**Acetoacetyl-CoA synthetase (AACS) in Bos taurus**

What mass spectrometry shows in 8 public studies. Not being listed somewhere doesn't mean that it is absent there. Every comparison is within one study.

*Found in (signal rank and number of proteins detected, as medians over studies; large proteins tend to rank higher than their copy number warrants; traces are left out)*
- milk somatic cells	no. 930 of 1500 (1 study)
- MDBK cells	no. 1600 of 3100 (1 study)
- MDBK cells (Bos taurus with Caprine alphaherpesvirus 1)	no. 1600 of 3100 (1 study)
- testis	no. 2000 of 4400 (1 study)
- granulosa cells	no. 2300 of 4100 (1 study)
- myoblasts	no. 2600 of 4800 (1 study)
- submandibular gland	no. 2100 of 3100 (1 study)
- anterior pituitary	no. 2400 of 3800 (1 study)
- arcuate nucleus	no. 3000 of 4300 (1 study)

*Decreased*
- conventional differentiation medium vs undifferentiated myoblasts in myoblast medium, in primary bovine myoblast lines derived from skeletal muscle and expanded in culture: 1.8× (n=2)